Title: MED9 (Mediator of RNA polymerase II transcription subunit 9), Homo sapiens

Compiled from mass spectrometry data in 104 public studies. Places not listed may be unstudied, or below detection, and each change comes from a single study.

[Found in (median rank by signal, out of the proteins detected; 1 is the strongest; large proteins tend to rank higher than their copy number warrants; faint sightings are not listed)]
OCI-AML2 cells — rank 1700 of 2700 (1 study)
SUM159PT cells — rank 3000 of 6400 (1 study)
Kasumi-1 cells — rank 2100 of 3000 (1 study)
BeWo b30 cells — rank 2500 of 4000 (1 study)
OVCAR-3 cells — rank 3700 of 8700 (2 studies, 3000 to 4300)
DAOY cells — rank 3400 of 7000 (1 study)
stem cell-derived islets — rank 2800 of 4700 (1 study)
HMC3 cells — rank 3700 of 8100 (2 studies, 3600 to 3800)
lentoid bodies — rank 3800 of 8700 (1 study)
RKO cells — rank 3200 of 5900 (1 study)
AMO-1 cells — rank 2600 of 3900 (2 studies, 1500 to 3700)
colon organoids — rank 3500 of 6800 (1 study)
MM.1S cells — rank 3400 of 6200 (2 studies, 3100 to 3700)
mobilized peripheral blood CD34+ cells — rank 3900 of 8300 (1 study)
COR-L24 cells — rank 4000 of 8500 (1 study)
T-ALL cells — rank 3900 of 7500 (1 study)
HUVEC — rank 3600 of 6500 (1 study)
leukemic stem/progenitor cells — rank 4000 of 7800 (1 study)
induced pluripotent stem cells — rank 4100 of 7900 (4 studies, 3000 to 6100)
lymphoma cell lines — rank 4500 of 9100 (1 study)
A375 cells — rank 3800 of 6200 (1 study)
A549-ACE2 cells — rank 3700 of 5700 (1 study)
Ewing sarcoma cells — rank 4200 of 7300 (1 study)
LP-1 cells — rank 4400 of 8100 (1 study)
OPM-2 cells — rank 4500 of 8100 (1 study)
PANC-1 cells — rank 4500 of 8200 (2 studies, 4000 to 5100)
K562 cells — rank 3800 of 5700 (4 studies, 2100 to 5000)
A549-ACE2 cells (Homo sapiens with Severe acute respiratory syndrome coronavirus 2) — rank 3800 of 5700 (1 study)
HCT116 cells — rank 4000 of 6300 (3 studies, 3200 to 5000)
HEK293T cells — rank 4300 of 7200 (7 studies, 1200 to 5000)
MCF7 cells — rank 4600 of 8100 (4 studies, 4200 to 5700)
iPSC-derived cardiomyocytes — rank 4700 of 8600 (2 studies, 3900 to 5600)
HT-1080 cells — rank 4900 of 8900 (1 study)
A549-ACE2 cells (Homo sapiens with Severe acute respiratory syndrome-related coronavirus) — rank 3900 of 5700 (1 study)
SW480 cells — rank 4900 of 8800 (2 studies, 4100 to 5700)
VL-17A cells — rank 4100 of 6100 (1 study)
HFFF2 cells (Homo sapiens with Human betaherpesvirus 5) — rank 4300 of 6800 (1 study)
OV231 cells — rank 4400 of 7200 (1 study)
A549 cells (Homo sapiens with Simian adenovirus Y25 with Severe acute respiratory syndrome coronavirus 2) — rank 4200 of 6400 (1 study)
U2OS cells — rank 4700 of 8000 (3 studies, 2400 to 5200)
Jurkat cells — rank 4300 of 6700 (4 studies, 3500 to 5300)
hESC-derived organoids — rank 4500 of 7200 (1 study)
A549 cells — rank 4800 of 8000 (5 studies, 4200 to 6100)
pancreatic cancer cells — rank 4300 of 6300 (1 study)
HMy2.C1R cells — rank 4700 of 7700 (1 study)
DLD-1 cells — rank 5300 of 9300 (2 studies, 4200 to 6400)
PC-3 cells — rank 5000 of 8300 (2 studies, 4000 to 6000)
organotypic epidermis — rank 4500 of 6700 (1 study)
LNCaP cells — rank 4400 of 6300 (1 study)
OV81.2 cells — rank 4700 of 7200 (1 study)
HEK293 cells — rank 5100 of 8200 (12 studies, middle half 3800 to 5600)
HepG2 cells — rank 5200 of 8400 (2 studies, 4900 to 5500)
QBI-293 cells — rank 4700 of 7000 (1 study)
MIA PaCa-2 cells — rank 5300 of 8600 (1 study)
MD55A3 cells — rank 5100 of 7700 (1 study)
Huh7 cells — rank 5400 of 8600 (2 studies, 4300 to 6400)
embryonic stem cells — rank 5500 of 8400 (2 studies, 4900 to 6000)
Flp-In 293 cells — rank 5200 of 7700 (1 study)
MEL202 R625G-DEG cells — rank 5300 of 7900 (1 study)
HAP1 cells — rank 5100 of 7400 (2 studies, 5000 to 5300)
prostate cancer cells — rank 5900 of 9600 (1 study)
HEK293 Flp-In cells — rank 5600 of 8400 (1 study)
SNU-C5 cells — rank 5500 of 8000 (1 study)
SU.86.86 cells — rank 5500 of 7900 (1 study)
SH-SY5Y cells — rank 6100 of 9500 (2 studies, 6000 to 6300)
SNU-C5 cells (Homo sapiens with Escherichia coli) — rank 6000 of 9100 (1 study)
HT-29 cells — rank 6100 of 9400 (2 studies, 6000 to 6300)
HaCaT cells — rank 5800 of 8400 (1 study)
SW1463 cells — rank 6000 of 8600 (1 study)
iPSC-derived macrophages — rank 6200 of 9100 (1 study)
ovarian tumor — rank 6200 of 8900 (1 study)
SK-MEL-28 cells — rank 6900 of 11000 (1 study)
LS180 cells — rank 7000 of 11000 (1 study)
1321N1 cells — rank 7000 of 11000 (1 study)
D283 Med cells — rank 6600 of 9600 (1 study)

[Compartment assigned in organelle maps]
nucleus — NCI-H2009 cells, NCI-H727 cells
nucleosol — HCC827 cells, NCI-H322 cells
high-density nucleosol, including ribosome — U251 cells

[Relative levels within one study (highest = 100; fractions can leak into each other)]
COR-L24 cells 100, SU.86.86 cells 28, KYSE-270 cells 26, TT cells 9

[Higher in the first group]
human A375 melanoma cells; gemcitabine (20 nM, 24 h) vs untreated: 2.3× (n=3)
human A375 melanoma cells; vemurafenib (24 h) vs untreated: 2.2× (n=3)
human Ff-I01 iPSCs differentiated into hepatocyte-like cells in 2D culture; day 7 of differentiation vs day 0 iPSCs: 1.5× (n=3)
human Ff-I01 iPSCs differentiated into hepatocyte-like cells in 2D culture; day 9 of differentiation vs day 0 iPSCs: 1.4× (n=3)
early-stage non-small cell lung cancer tumours; squamous cell carcinoma vs adenocarcinoma: 1.4× (n=32)

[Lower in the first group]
human HMC3 microglial cells; narciclasine (24 h) vs DMSO: 2.3× (n=3)
human HMC3 microglial cells; Torin2 (24 h) vs DMSO: 1.7× (n=3)
human hiPSC-derived Ngn2-induced neurons vs human hiPSCs; Ngn2-induced neurons (18 days) vs hiPSCs: 5.3× (n=2)
human iPSC-derived cardiomyocytes; day 60 vs day 5 of maturation, cTnC D65A mutant: quantified only in D65A day 5 (n=3)
human LUHMES cells differentiated towards neurons in culture; day 15 of differentiation vs day 0, wild type: 2.4× (n=3)
human MCF7 breast cancer cells; long-term estrogen-deprived (LTED) vs parental, both serum-starved and unstimulated: 1.6× (n=3)
human MDA-MB-231 breast cancer cells; palbociclib (7 days) vs DMSO, in serum-containing medium: 1.7× (n=2)
human MDA-MB-231 breast cancer cells; palbociclib (7 days) vs DMSO, serum-free medium for the last 24 h: 1.5× (n=3)
human OV231 ovarian cancer cells; wheldone (1 µM, 24 h) vs DMSO: 1.6× (n=3)
human U251 glioblastoma cells under continuous temozolomide treatment; temozolomide for 6 days vs untreated: 1.7× (n=5)

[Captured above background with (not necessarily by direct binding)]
anti-IgG, anti-CXXC1 and anti-SETD1 immunoprecipitations from human multiple myeloma cells; CXXC1 pull-down vs IgG control: quantified only in CXXC1 IP (n=4)
anti-HA pull-downs of the chromatin fraction from human U2OS SPT6-AID cells; HA-RPB3 pull-down vs untagged control pull-down: quantified only in HA-RPB3 control (n=3)

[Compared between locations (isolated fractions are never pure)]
Homo sapiens CD4+ T cells; nucleus vs cytosol, resting cells: 5.2× higher (n=3)

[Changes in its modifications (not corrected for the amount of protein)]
S46 phosphorylation (Q9NWA0): human 59M ovarian cancer cells; CT45 siRNA vs control siRNA, untreated: 1.8× higher (n=4)
S46 phosphorylation (Q9NWA0): human foreskin fibroblast HFF-1 cells; monkeypox virus infection (24 h) vs mock: 1.8× lower (n=5)
S53 phosphorylation (Q9NWA0): human foreskin fibroblast HFF-1 cells; monkeypox virus infection (24 h) vs mock: 1.8× lower (n=5)
S64 phosphorylation (Q9NWA0): human BL-2 Burkitt lymphoma cells; 30 min anti-IgM stimulation vs unstimulated, both with DMSO solvent: 2.4× higher (n=2)